Gallus gallus BAG2, BAG domain-containing protein

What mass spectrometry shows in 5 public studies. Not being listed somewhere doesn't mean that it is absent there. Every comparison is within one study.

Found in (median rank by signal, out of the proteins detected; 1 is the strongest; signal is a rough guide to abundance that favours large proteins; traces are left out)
* breast muscle [#530 of 1300 (1 study)]
* embryonic fibroblasts [#1000 of 2300 (1 study)]
* midbrain [#3400 of 5800 (1 study)]

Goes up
* day 15 vs day 1 of chondrogenic culture — chondrogenic micromass cultures from chicken embryonic limb bud chondroprogenitor cells — 2.4× (n=3)

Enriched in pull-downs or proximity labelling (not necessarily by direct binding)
* anti-GFP pull-down of PCM1-GFP vs IgG control pull-down, in CEP152 knockout cells — pull-downs of centriolar satellites from sucrose gradient fractions of chicken CEP152 knockout DT40 cells expressing PCM1-GFP — quantified only in anti-GFP PCM1 (n=3)